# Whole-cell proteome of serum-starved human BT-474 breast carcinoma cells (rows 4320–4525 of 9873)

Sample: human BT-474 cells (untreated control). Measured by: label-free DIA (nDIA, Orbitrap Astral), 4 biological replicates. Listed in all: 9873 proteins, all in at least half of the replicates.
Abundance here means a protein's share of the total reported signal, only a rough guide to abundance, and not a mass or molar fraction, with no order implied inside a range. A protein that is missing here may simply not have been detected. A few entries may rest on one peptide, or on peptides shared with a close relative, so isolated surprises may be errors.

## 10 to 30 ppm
gene_name	protein_name
AAMDC	Mth938 domain-containing protein
ABCB10	ATP-binding cassette sub-family B member 10, mitochondrial
ABRAXAS2	BRISC complex subunit Abraxas 2
ACOX3	Peroxisomal acyl-coenzyme A oxidase 3
ACP2	Lysosomal acid phosphatase
ADO	2-aminoethanethiol dioxygenase
AKTIP	AKT-interacting protein
ALG11	GDP-Man:Man(3)GlcNAc(2)-PP-Dol alpha-1,2-mannosyltransferase
ANKZF1	tRNA endonuclease ANKZF1
APPL2	DCC-interacting protein 13-beta
ARB2A	Cotranscriptional regulator ARB2A
ARHGAP12	Rho GTPase-activating protein 12
ARHGAP5	Rho GTPase-activating protein 5
ARK2N	Protein ARK2N
ASAP2	Arf-GAP with SH3 domain, ANK repeat and PH domain-containing protein 2
ASF1B	Histone chaperone ASF1B
ASMTL	Probable bifunctional dTTP/UTP pyrophosphatase/methyltransferase protein
ATXN3	Ataxin-3
AURKB	Aurora kinase B
BABAM1	BRISC and BRCA1-A complex member 1
BAK1	Bcl-2 homologous antagonist/killer
BAZ2A	Bromodomain adjacent to zinc finger domain protein 2A
BICD2	Protein bicaudal D homolog 2
BRCC3	Lys-63-specific deubiquitinase BRCC36
BRI3BP	BRI3-binding protein
C19orf25	UPF0449 protein C19orf25
C1D	Nuclear nucleic acid-binding protein C1D
CALCOCO2	Calcium-binding and coiled-coil domain-containing protein 2
CBX4	E3 SUMO-protein ligase CBX4
CDC34	Ubiquitin-conjugating enzyme E2 R1
CDC42EP1	Cdc42 effector protein 1
CENPU	Centromere protein U
CEP131	Centrosomal protein of 131 kDa
CHMP6	Charged multivesicular body protein 6
CISD3	CDGSH iron-sulfur domain-containing protein 3, mitochondrial
CKAP2	Cytoskeleton-associated protein 2
CLASP2	CLIP-associating protein 2
CMTM6	CKLF-like MARVEL transmembrane domain-containing protein 6
CNOT11	CCR4-NOT transcription complex subunit 11
CNPY4	Protein canopy homolog 4
COBL	Protein cordon-bleu
COMMD5	COMM domain-containing protein 5
COMMD7	COMM domain-containing protein 7
COMMD9	COMM domain-containing protein 9
COQ8A	Atypical kinase COQ8A, mitochondrial
COX20	Cytochrome c oxidase assembly protein COX20, mitochondrial
CREB3L2	Cyclic AMP-responsive element-binding protein 3-like protein 2
CWC25	Pre-mRNA-splicing factor CWC25 homolog
CWC27	Spliceosome-associated protein CWC27 homolog
CXorf38	Uncharacterized protein CXorf38
CYBC1	Cytochrome b-245 chaperone 1
CYHR1	Cysteine and histidine-rich protein 1
DAAM1	Disheveled-associated activator of morphogenesis 1
DCAF1	DDB1- and CUL4-associated factor 1
DHX40	Probable ATP-dependent RNA helicase DHX40
DLG3	Disks large homolog 3
DLGAP5	Disks large-associated protein 5
DNMT3A	DNA (cytosine-5)-methyltransferase 3A
DOCK9	Dedicator of cytokinesis protein 9
DST	Dystonin
DYNC1I1	Cytoplasmic dynein 1 intermediate chain 1
ECT2	Protein ECT2
EIF2AK4	eIF-2-alpha kinase GCN2
ELP5	Elongator complex protein 5
EPHA2	Ephrin type-A receptor 2
EPM2AIP1	EPM2A-interacting protein 1
EPN3	Epsin-3
ERCC6	DNA excision repair protein ERCC-6
FAM114A2	Protein FAM114A2
FAM98C	Protein FAM98C
FBRSL1	Fibrosin-1-like protein
FBXO3	F-box only protein 3
FIGNL1	Fidgetin-like protein 1
FOXA1	Hepatocyte nuclear factor 3-alpha
FTO	Alpha-ketoglutarate-dependent dioxygenase FTO
GAMT	Guanidinoacetate N-methyltransferase
GCSH	Glycine cleavage system H protein, mitochondrial
GEMIN7	Gem-associated protein 7
GNL3L	Guanine nucleotide-binding protein-like 3-like protein
GNPAT	Dihydroxyacetone phosphate acyltransferase
GPAT4	Glycerol-3-phosphate acyltransferase 4
GTF2E2	Transcription initiation factor IIE subunit beta
GTF2IRD2B	General transcription factor II-I repeat domain-containing protein 2B
GTPBP1	GTP-binding protein 1
H6PD	GDH/6PGL endoplasmic bifunctional protein
HCFC2	Host cell factor 2
HINT3	Adenosine 5'-monophosphoramidase HINT3
HMG20B	SWI/SNF-related matrix-associated actin-dependent regulator of chromatin subfamily E member 1-related
HPF1	Histone PARylation factor 1
IQGAP3	Ras GTPase-activating-like protein IQGAP3
IREB2	Iron-responsive element-binding protein 2
IRF6	Interferon regulatory factor 6
KCT2	Keratinocyte-associated transmembrane protein 2
KIAA2013	Uncharacterized protein KIAA2013
LHPP	Phospholysine phosphohistidine inorganic pyrophosphate phosphatase
LMF2	Lipase maturation factor 2
LRRC8C	Volume-regulated anion channel subunit LRRC8C
MAD1L1	Mitotic spindle assembly checkpoint protein MAD1
MANBA	Beta-mannosidase
MAP2K4	Dual specificity mitogen-activated protein kinase kinase 4
MAP4K2	Mitogen-activated protein kinase kinase kinase kinase 2
MARS2	Methionine--tRNA ligase, mitochondrial
MED17	Mediator of RNA polymerase II transcription subunit 17
MED18	Mediator of RNA polymerase II transcription subunit 18
MED20	Mediator of RNA polymerase II transcription subunit 20
METTL5	rRNA N(6)-adenosine-methyltransferase METTL5
MGA	MAX gene-associated protein
MKRN2	E3 ubiquitin-protein ligase makorin-2
MPHOSPH8	M-phase phosphoprotein 8
MRM1	rRNA methyltransferase 1, mitochondrial
MRTFB	Myocardin-related transcription factor B
MT-ND1	NADH-ubiquinone oxidoreductase chain 1
MTERF3	Transcription termination factor 3, mitochondrial
MTMR6	Phosphatidylinositol-3,5-bisphosphate 3-phosphatase MTMR6
MYO19	Unconventional myosin-XIX
MYO5A	Unconventional myosin-Va
MZT1	Mitotic-spindle organizing protein 1
NCAPG2	Condensin-2 complex subunit G2
NCOA6	Nuclear receptor coactivator 6
NCOR1	Nuclear receptor corepressor 1
NDUFB5	NADH dehydrogenase [ubiquinone] 1 beta subcomplex subunit 5, mitochondrial
NFKBIA	NF-kappa-B inhibitor alpha
NGDN	Neuroguidin
NHERF2	Na(+)/H(+) exchange regulatory cofactor NHE-RF2
NOL10	Nucleolar protein 10
NPC2	NPC intracellular cholesterol transporter 2
NR2F6	Nuclear receptor subfamily 2 group F member 6
NSD2	Histone-lysine N-methyltransferase NSD2
NT5C3B	7-methylguanosine phosphate-specific 5'-nucleotidase
OARD1	ADP-ribose glycohydrolase OARD1
OGFOD1	Prolyl 3-hydroxylase OGFOD1
OPA3	Optic atrophy 3 protein
ORC3	Origin recognition complex subunit 3
PALM	Paralemmin-1
PANK4	4'-phosphopantetheine phosphatase
PCIF1	mRNA (2'-O-methyladenosine-N(6)-)-methyltransferase
PDE4DIP	Myomegalin
PDLIM2	PDZ and LIM domain protein 2
PEX6	Peroxisomal ATPase PEX6
PHKA2	Phosphorylase b kinase regulatory subunit alpha, liver isoform
PIP4P1	Type 1 phosphatidylinositol 4,5-bisphosphate 4-phosphatase
PNPLA4	Patatin-like phospholipase domain-containing protein 4
POLR2I	DNA-directed RNA polymerase II subunit RPB9
POLR3C	DNA-directed RNA polymerase III subunit RPC3
PPFIBP1	Liprin-beta-1
PRKAR2B	cAMP-dependent protein kinase type II-beta regulatory subunit
PRR11	Proline-rich protein 11
PRR36	Proline-rich protein 36
PRSS23	Serine protease 23
PTCD1	Pentatricopeptide repeat-containing protein 1, mitochondrial
PTEN	Phosphatidylinositol 3,4,5-trisphosphate 3-phosphatase and dual-specificity protein phosphatase PTEN
PTPMT1	Phosphatidylglycerophosphatase and protein-tyrosine phosphatase 1
PTPRM	Receptor-type tyrosine-protein phosphatase mu
PYGO2	Pygopus homolog 2
QSOX2	Sulfhydryl oxidase 2
RAB11FIP4	Rab11 family-interacting protein 4
RAI1	Retinoic acid-induced protein 1
RASA1	Ras GTPase-activating protein 1
RBMX2	RNA-binding motif protein, X-linked 2
REEP6	Receptor expression-enhancing protein 6
RNF14	E3 ubiquitin-protein ligase RNF14
RNF2	E3 ubiquitin-protein ligase RING2
RPS6KA5	Ribosomal protein S6 kinase alpha-5
RREB1	Ras-responsive element-binding protein 1
SASS6	Spindle assembly abnormal protein 6 homolog
SCML2	Sex comb on midleg-like protein 2
SDF2	Stromal cell-derived factor 2
SDHAF2	Succinate dehydrogenase assembly factor 2, mitochondrial
SEPTIN6	Septin-6
SLC25A20	Mitochondrial carnitine/acylcarnitine carrier protein
SLC33A1	Acetyl-coenzyme A transporter 1
SLU7	Pre-mRNA-splicing factor SLU7
SNX4	Sorting nexin-4
SP100	Nuclear autoantigen Sp-100
SPC25	Kinetochore protein Spc25
SPINT2	Kunitz-type protease inhibitor 2
SPNS1	Protein spinster homolog 1
SRBD1	S1 RNA-binding domain-containing protein 1
STEAP1	STEAP1 protein
SUZ12	Polycomb protein SUZ12
TBC1D17	TBC1 domain family member 17
TBC1D4	TBC1 domain family member 4
TFAP2A	Transcription factor AP-2-alpha
TIMELESS	Protein timeless homolog
TMBIM6	Bax inhibitor 1
TMED8	Protein TMED8
TMEM179B	Transmembrane protein 179B
TMLHE	Trimethyllysine dioxygenase, mitochondrial
TRAPPC12	Trafficking protein particle complex subunit 12
TRIM21	E3 ubiquitin-protein ligase TRIM21
TRIO	Triple functional domain protein
TRMT1L	tRNA (guanine(27)-N(2))-dimethyltransferase
TSC2	Tuberin
UCKL1	Uridine-cytidine kinase-like 1
UQCC2	Ubiquinol-cytochrome c reductase complex assembly factor 2
UTP6	U3 small nucleolar RNA-associated protein 6 homolog
VARS2	Valine--tRNA ligase, mitochondrial
VPS53	Vacuolar protein sorting-associated protein 53 homolog
WAPL	Wings apart-like protein homolog
WDR13	WD repeat-containing protein 13
YEATS4	YEATS domain-containing protein 4
ZC3HC1	Zinc finger C3HC-type protein 1
ZDHHC5	Palmitoyltransferase ZDHHC5
ZER1	Protein zer-1 homolog
ZHX2	Zinc fingers and homeoboxes protein 2
ZNF148	Zinc finger protein 148